## PNSL4 Photosynthetic NDH subunit of lumenal location 4, chloroplastic in Arabidopsis thaliana

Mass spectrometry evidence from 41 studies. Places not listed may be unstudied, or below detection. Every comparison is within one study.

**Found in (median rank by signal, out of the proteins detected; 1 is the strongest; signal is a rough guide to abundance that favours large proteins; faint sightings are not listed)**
  leaf  rank 800 of 2600 (9 studies, middle half 670 to 1000)
  rosette  rank 1000 of 3800 (3 studies, 880 to 1300)
  whole plant  rank 1600 of 4600 (3 studies, 1100 to 2700)
  seedling  rank 1600 of 4700 (11 studies, middle half 1100 to 2000)
  shoot  rank 1700 of 4400 (5 studies, 420 to 3500)
  seedling (Arabidopsis thaliana with Actinacidiphila bryophytorum)  rank 1600 of 2400 (1 study)
  seedling (Arabidopsis thaliana with Actinacidiphila cocklensis)  rank 1600 of 2400 (1 study)
  leaf epidermis (Arabidopsis thaliana with Fusarium graminearum)  rank 2000 of 3600 (1 study)

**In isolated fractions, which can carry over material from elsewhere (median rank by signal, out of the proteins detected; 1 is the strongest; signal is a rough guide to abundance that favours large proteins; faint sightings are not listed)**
  shoot, thylakoids  rank 140 of 2600 (1 study)
  leaf, thylakoid membranes  rank 170 of 1100 (3 studies, 140 to 230)
  thylakoid, stroma lamellae  rank 110 of 410 (1 study)
  leaf, chloroplasts  rank 320 of 1400 (1 study)
  chloroplasts  rank 880 of 3700 (1 study)

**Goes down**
  leaves of mature rosette of Arabidopsis thaliana | ciaf1-1 mutant vs wild type Col-0 | 1.4-fold (n=2)
  rosette leaves of hydroponically grown Arabidopsis thaliana Col-0 plants | iron deficiency vs control | 1.9-fold (n=4)
  rosette leaves of hydroponically grown Arabidopsis thaliana Col-0 plants | simultaneous copper and iron deficiency vs control | 2.7-fold (n=4)
  seedlings of Arabidopsis thaliana Col-0 | gun1-101 clpc1 double mutant (20 days) vs wild type (11 days) | 7.4-fold (n=3)
  seedlings of Arabidopsis thaliana Col-0 | 150 mM NaCl for 2 days vs untreated, in Col-0 | 3.4-fold (n=3)
  whole Arabidopsis thaliana plants | var1-1 mutant vs wild type, under cold stress at 12 °C | quantified only in WT cold (n=3)
  shoots of 14-day-old Arabidopsis thaliana seedlings grown on MS Gelzan plates | proUBQ10::sfGFP-MfnG (OMY-producing) vs wild type | 2.8-fold (n=3)

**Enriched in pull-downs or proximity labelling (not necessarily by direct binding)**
  anti-GFP pull-downs from leaves of adult Arabidopsis thaliana plants inoculated with Pseudomonas syringae pv. tomato DC3000 (HopZ1a) | YFP-RH3 pull-down vs untransformed control, Pst DC3000 (HopZ1a) inoculated | quantified only in RH3 HopZ1a (n=3)
  streptavidin pull-downs of biotinylated proteins from five-day-old Arabidopsis thaliana seedlings | TurboID-YFP-REM1.2 vs Col-0 without TurboID, both in 0.5 M sorbitol for 15 min | quantified only in REM1.2 sorbitol (n=3)